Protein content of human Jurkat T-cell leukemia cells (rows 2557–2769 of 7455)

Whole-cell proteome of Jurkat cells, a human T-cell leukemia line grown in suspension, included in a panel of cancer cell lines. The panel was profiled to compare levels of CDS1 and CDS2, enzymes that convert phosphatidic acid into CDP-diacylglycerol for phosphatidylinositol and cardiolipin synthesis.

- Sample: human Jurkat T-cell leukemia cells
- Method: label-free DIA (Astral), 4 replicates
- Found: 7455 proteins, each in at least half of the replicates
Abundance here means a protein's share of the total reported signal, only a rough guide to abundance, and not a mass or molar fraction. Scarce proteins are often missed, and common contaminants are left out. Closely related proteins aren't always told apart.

- Golgi SNAP receptor complex member 1 (GOSR1) [43 ppm]
- GTPase IMAP family member 6 (GIMAP6) [43 ppm]
- Lipopolysaccharide-responsive and beige-like anchor protein (LRBA) [43 ppm]
- Ribonucleases P/MRP protein subunit POP1 (POP1) [43 ppm]
- Transmembrane emp24 domain-containing protein 4 (TMED4) [43 ppm]
- Mammalian ependymin-related protein 1 (EPDR1) [43 ppm]
- Large ribosomal subunit protein uL18m (MRPL18) [43 ppm]
- N-terminal Xaa-Pro-Lys N-methyltransferase 1 (NTMT1) [43 ppm]
- N-alpha-acetyltransferase 25, NatB auxiliary subunit (NAA25) [43 ppm]
- Cytosolic Fe-S cluster assembly factor NUBP2 (NUBP2) [43 ppm]
- NADH-cytochrome b5 reductase 1 (CYB5R1) [43 ppm]
- Peroxisomal membrane protein PEX16 (PEX16) [43 ppm]
- General transcription factor 3C polypeptide 5 (GTF3C5) [43 ppm]
- Protein O-glucosyltransferase 1 (POGLUT1) [43 ppm]
- Kanadaptin (SLC4A1AP) [43 ppm]
- 3-ketoacyl-CoA thiolase, peroxisomal (ACAA1) [43 ppm]
- RNA binding motif protein, X-linked-like-1 (RBMXL1) [43 ppm]
- Prefoldin subunit 6 (PFDN6) [43 ppm]
- Protein scribble homolog (SCRIB) [43 ppm]
- Protein transport protein Sec24B (SEC24B) [43 ppm]
- FMR1-interacting protein NUFIP2 (NUFIP2) [43 ppm]
- Carnitine O-palmitoyltransferase 2, mitochondrial (CPT2) [43 ppm]
- DDB1- and CUL4-associated factor 7 (DCAF7) [42 ppm]
- Ashwin (C2orf49) [42 ppm]
- tRNA-dihydrouridine(47) synthase [NAD(P)(+)]-like (DUS3L) [42 ppm]
- Peroxisomal acyl-coenzyme A oxidase 1 (ACOX1) [42 ppm]
- Serine/threonine-protein phosphatase 4 regulatory subunit 3A (PPP4R3A) [42 ppm]
- Polyadenylate-binding protein-interacting protein 1 (PAIP1) [42 ppm]
- Actin nucleation-promoting factor WAS (WAS) [42 ppm]
- Large ribosomal subunit protein mL48 (MRPL48) [42 ppm]
- Vacuolar protein sorting-associated protein 53 homolog (VPS53) [42 ppm]
- Acetyl-coenzyme A synthetase 2-like, mitochondrial (ACSS1) [42 ppm]
- Xaa-Arg dipeptidase (PM20D2) [42 ppm]
- Histone deacetylase 3 (HDAC3) [42 ppm]
- Pre-mRNA-splicing factor SPF27 (BCAS2) [42 ppm]
- Retinol dehydrogenase 13 (RDH13) [42 ppm]
- Rac GTPase-activating protein 1 (RACGAP1) [42 ppm]
- Uncharacterized protein CXorf38 (CXorf38) [42 ppm]
- Transcriptional regulator protein Pur-beta (PURB) [42 ppm]
- DNA polymerase beta (POLB) [42 ppm]
- Cyclin-dependent kinases regulatory subunit 1 (CKS1B) [42 ppm]
- Protein AAR2 homolog (AAR2) [42 ppm]
- Queuine tRNA-ribosyltransferase accessory subunit 2 (QTRT2) [42 ppm]
- UPF0598 protein C8orf82 (C8orf82) [42 ppm]
- Chromosome-associated kinesin KIF4A (KIF4A) [42 ppm]
- Phospholipid hydroperoxide glutathione peroxidase GPX4 (GPX4) [42 ppm]
- Large ribosomal subunit protein bL28m (MRPL28) [42 ppm]
- Transmembrane protein 230 (TMEM230) [42 ppm]
- Endoribonuclease LACTB2 (LACTB2) [42 ppm]
- Trafficking protein particle complex subunit 5 (TRAPPC5) [42 ppm]
- Diphosphoinositol polyphosphate phosphohydrolase 3-beta (NUDT11/NUDT4/NUDT10/…) [42 ppm]
- 7SK snRNA methylphosphate capping enzyme (MEPCE) [42 ppm]
- Chronophin (PDXP) [42 ppm]
- Protein FAM107B (FAM107B) [42 ppm]
- DNA-directed RNA polymerase I subunit RPA43 (POLR1F) [41 ppm]
- Cyclin-dependent kinase 2-associated protein 1 (CDK2AP1/CDK2AP2) [41 ppm]
- Glomulin (GLMN) [41 ppm]
- Protein XRP2 (RP2) [41 ppm]
- Condensin-2 complex subunit D3 (NCAPD3) [41 ppm]
- Alpha-ketoglutarate dehydrogenase component 4 (KGD4) [41 ppm]
- Enhancer of mRNA-decapping protein 3 (EDC3) [41 ppm]
- Transcription factor JunD (JUND) [41 ppm]
- NIF3-like protein 1 (NIF3L1) [41 ppm]
- SCY1-like protein 2 (SCYL2) [41 ppm]
- Nicotinate phosphoribosyltransferase (NAPRT) [41 ppm]
- Sec1 family domain-containing protein 2 (SCFD2) [41 ppm]
- Dual specificity protein phosphatase 12 (DUSP12) [41 ppm]
- Negative elongation factor A (NELFA) [41 ppm]
- U4/U6.U5 small nuclear ribonucleoprotein 27 kDa protein (SNRNP27) [41 ppm]
- Serine hydroxymethyltransferase, cytosolic (SHMT1) [41 ppm]
- Platelet-activating factor acetylhydrolase IB subunit alpha2 (PAFAH1B2) [41 ppm]
- DNA replication complex GINS protein PSF1 (GINS1) [41 ppm]
- Tumor susceptibility gene 101 protein (TSG101) [41 ppm]
- LIM and senescent cell antigen-like-containing domain protein 1 (LIMS1/LIMS2) [41 ppm]
- Oxysterol-binding protein-related protein 8 (OSBPL8) [41 ppm]
- Large ribosomal subunit protein mL41 (MRPL41) [41 ppm]
- E3 ubiquitin-protein ligase TRIM33 (TRIM33) [41 ppm]
- WD repeat-containing protein 70 (WDR70) [41 ppm]
- Exocyst complex component 4 (EXOC4) [41 ppm]
- ER membrane protein complex subunit 1 (EMC1) [41 ppm]
- Serine/threonine-protein phosphatase 6 regulatory ankyrin repeat subunit C (ANKRD52) [41 ppm]
- Zinc finger protein Helios (IKZF2) [41 ppm]
- Nuclear speckle splicing regulatory protein 1 (NSRP1) [41 ppm]
- ATP synthase F(0) complex subunit 8 (MT-ATP8) [41 ppm]
- Large ribosomal subunit protein uL23m (MRPL23) [41 ppm]
- T-cell acute lymphocytic leukemia protein 1 (TAL1) [41 ppm]
- ATP-binding cassette sub-family B member 10, mitochondrial (ABCB10) [41 ppm]
- Ribosome-recycling factor, mitochondrial (MRRF) [41 ppm]
- Erlin-1 (ERLIN1) [41 ppm]
- Golgi to ER traffic protein 4 homolog (GET4) [41 ppm]
- Syntaxin-4 (STX4) [41 ppm]
- Protein C-ets-1 (ETS1) [41 ppm]
- Kynurenine--oxoglutarate transaminase 3 (KYAT3) [40 ppm]
- Cyclin-dependent kinase 11B (CDK11B) [40 ppm]
- Radixin (RDX) [40 ppm]
- Protein TMED8 (TMED8) [40 ppm]
- Golgi resident protein GCP60 (ACBD3) [40 ppm]
- Nondiscriminating glutamyl-tRNA synthetase EARS2, mitochondrial (EARS2) [40 ppm]
- Methyltransferase-like 26 (METTL26) [40 ppm]
- DNA fragmentation factor subunit beta (DFFB) [40 ppm]
- Ethylmalonyl-CoA decarboxylase (ECHDC1) [40 ppm]
- Ferritin heavy chain (FTH1) [40 ppm]
- DnaJ homolog subfamily A member 3, mitochondrial (DNAJA3) [40 ppm]
- Small ribosomal subunit protein bS18m (MRPS18C) [40 ppm]
- Pyridoxal-dependent decarboxylase domain-containing protein 1 (PDXDC1) [40 ppm]
- RNA-binding protein 12B (RBM12B) [40 ppm]
- Probable tRNA(His) guanylyltransferase (THG1L) [40 ppm]
- Transcription and mRNA export factor ENY2 (ENY2) [40 ppm]
- RalBP1-associated Eps domain-containing protein 1 (REPS1) [40 ppm]
- DBIRD complex subunit ZNF326 (ZNF326) [40 ppm]
- Methylthioribose-1-phosphate isomerase (MRI1) [40 ppm]
- E3 ubiquitin-protein ligase ARIH1 (ARIH1) [40 ppm]
- Lysosomal protective protein (CTSA) [40 ppm]
- E3 ubiquitin-protein ligase RAD18 (RAD18) [40 ppm]
- NADH dehydrogenase [ubiquinone] flavoprotein 2, mitochondrial (NDUFV2) [40 ppm]
- Cytokine-like nuclear factor N-PAC (GLYR1) [40 ppm]
- Coiled-coil and C2 domain-containing protein 1A (CC2D1A) [40 ppm]
- Steroid receptor RNA activator 1 (SRA1) [40 ppm]
- A-kinase anchor protein 17A (AKAP17A) [40 ppm]
- Casein kinase I isoform delta (CSNK1D/CSNK1E) [40 ppm]
- Cytosolic iron-sulfur assembly component 2A (CIAO2A) [40 ppm]
- Kelch-like ECH-associated protein 1 (KEAP1) [40 ppm]
- Armadillo repeat-containing protein 10 (ARMC10) [40 ppm]
- Putative heat shock protein HSP 90-beta 2 (HSP90AB2P) [40 ppm]
- NF-kappa-B essential modulator (IKBKG) [40 ppm]
- WW domain-binding protein 4 (WBP4) [40 ppm]
- Protein lin-7 homolog C (LIN7C) [40 ppm]
- 3'-5' RNA helicase YTHDC2 (YTHDC2) [40 ppm]
- ATP-dependent RNA helicase SUPV3L1, mitochondrial (SUPV3L1) [40 ppm]
- Protein deacetylase HDAC6 (HDAC6) [39 ppm]
- Alanine--tRNA ligase, mitochondrial (AARS2) [39 ppm]
- SEC23-interacting protein (SEC23IP) [39 ppm]
- Cleavage stimulation factor subunit 2 tau variant (CSTF2T) [39 ppm]
- E3 ubiquitin-protein ligase LRSAM1 (LRSAM1) [39 ppm]
- Zinc finger protein ubi-d4 (DPF2) [39 ppm]
- Putative dehydrogenase/reductase SDR family member 4-like 1 (DHRS4L1/DHRS4) [39 ppm]
- SWI/SNF-related matrix-associated actin-dependent regulator of chromatin subfamily D member 1 (SMARCD1) [39 ppm]
- CLIP-associating protein 2 (CLASP2) [39 ppm]
- Serine/threonine-protein kinase N1 (PKN1) [39 ppm]
- RWD domain-containing protein 1 (RWDD1) [39 ppm]
- Protein disulfide-isomerase A5 (PDIA5) [39 ppm]
- Zinc transporter 7 (SLC30A7) [39 ppm]
- Exosome complex exonuclease RRP44 (DIS3) [39 ppm]
- Small ribosomal subunit protein bS21m (MRPS21) [39 ppm]
- DNA-directed RNA polymerase I subunit RPA2 (POLR1B) [39 ppm]
- Proline-, glutamic acid- and leucine-rich protein 1 (PELP1) [39 ppm]
- NADH dehydrogenase [ubiquinone] iron-sulfur protein 5 (NDUFS5) [39 ppm]
- Rabankyrin-5 (ANKFY1) [39 ppm]
- Ubiquilin-2 (UBQLN2) [39 ppm]
- Pyruvate carboxylase, mitochondrial (PC) [39 ppm]
- Ubiquitin-like protein 4A (UBL4A) [39 ppm]
- Codanin-1 (CDAN1) [39 ppm]
- Large ribosomal subunit protein bL20m (MRPL20) [39 ppm]
- Nucleoporin NUP188 (NUP188) [39 ppm]
- Condensin-2 complex subunit G2 (NCAPG2) [39 ppm]
- Myc-associated zinc finger protein (MAZ) [39 ppm]
- Copper homeostasis protein cutC homolog (CUTC) [39 ppm]
- Signal transducing adapter molecule 1 (STAM) [39 ppm]
- Protein FAM3C (FAM3C) [39 ppm]
- RNA guanine-N7 methyltransferase activating subunit (RAMAC/RAMACL) [39 ppm]
- Ubiquitin-conjugating enzyme E2 H (UBE2H) [39 ppm]
- BET1-like protein (BET1L) [39 ppm]
- Large ribosomal subunit protein uL13m (MRPL13) [39 ppm]
- Mitochondrial fission factor (MFF) [39 ppm]
- Ras association domain-containing protein 5 (RASSF5) [39 ppm]
- Kinesin-like protein KIF15 (KIF15) [39 ppm]
- Vacuolar-sorting protein SNF8 (SNF8) [39 ppm]
- Thioredoxin domain-containing protein 9 (TXNDC9) [39 ppm]
- Nuclear receptor 2C2-associated protein (NR2C2AP) [39 ppm]
- Small ribosomal subunit protein uS12m (MRPS12) [39 ppm]
- UPF0696 protein C11orf68 (C11orf68) [39 ppm]
- 3-hydroxyisobutyrate dehydrogenase, mitochondrial (HIBADH) [39 ppm]
- Large ribosomal subunit protein bL12m (MRPL12) [39 ppm]
- Splicing regulator SDE2 (SDE2) [39 ppm]
- MRG/MORF4L-binding protein (MRGBP) [39 ppm]
- TATA-box-binding protein (TBP/TBPL2) [39 ppm]
- Small ribosomal subunit protein uS17m (MRPS17) [39 ppm]
- Regulator of MON1-CCZ1 complex (RMC1) [38 ppm]
- RING finger protein 214 (RNF214) [38 ppm]
- DCN1-like protein 1 (DCUN1D1) [38 ppm]
- YTH domain-containing family protein 1 (YTHDF1) [38 ppm]
- Elongation factor-like GTPase 1 (EFL1) [38 ppm]
- Derlin-1 (DERL1) [38 ppm]
- TBC1 domain family member 10B (TBC1D10B) [38 ppm]
- U3 small nucleolar RNA-associated protein 14 homolog A (UTP14A) [38 ppm]
- Squalene monooxygenase (SQLE) [38 ppm]
- Cyclin-T1 (CCNT1) [38 ppm]
- WD repeat-containing protein 26 (WDR26) [38 ppm]
- Activating signal cointegrator 1 (TRIP4) [38 ppm]
- ADP-ribosylation factor-like protein 2-binding protein (ARL2BP) [38 ppm]
- Methylsterol monooxygenase 1 (MSMO1) [38 ppm]
- Tumor protein p53-inducible protein 11 (TP53I11) [38 ppm]
- Annexin A4 (ANXA4) [38 ppm]
- Prolyl 4-hydroxylase subunit alpha-1 (P4HA1) [38 ppm]
- Protein ZNRD2 (ZNRD2) [38 ppm]
- Exocyst complex component 1 (EXOC1) [38 ppm]
- General transcription factor 3C polypeptide 1 (GTF3C1) [38 ppm]
- Coiled-coil domain-containing protein 18 (CCDC18) [38 ppm]
- Glutaredoxin-1 (GLRX) [38 ppm]
- Methyl-CpG-binding domain protein 2 (MBD2) [38 ppm]
- Immunoglobulin superfamily member 8 (IGSF8) [38 ppm]
- Periodic tryptophan protein 2 homolog (PWP2) [38 ppm]
- RAC-beta serine/threonine-protein kinase (AKT2) [38 ppm]
- Periphilin-1 (PPHLN1) [38 ppm]
- NADH dehydrogenase [ubiquinone] 1 alpha subcomplex subunit 9, mitochondrial (NDUFA9) [38 ppm]
- Myotrophin (MTPN) [38 ppm]
- Src substrate cortactin (CTTN) [38 ppm]
- Protein KRI1 homolog (KRI1) [38 ppm]
- RNA polymerase II subunit A C-terminal domain phosphatase SSU72 (SSU72) [38 ppm]
- NADH dehydrogenase [ubiquinone] 1 alpha subcomplex subunit 5 (NDUFA5) [38 ppm]
- 5'-AMP-activated protein kinase catalytic subunit alpha-1 (PRKAA1) [38 ppm]
- Secretory carrier-associated membrane protein 1 (SCAMP1) [38 ppm]
- Retinoblastoma-binding protein 5 (RBBP5) [38 ppm]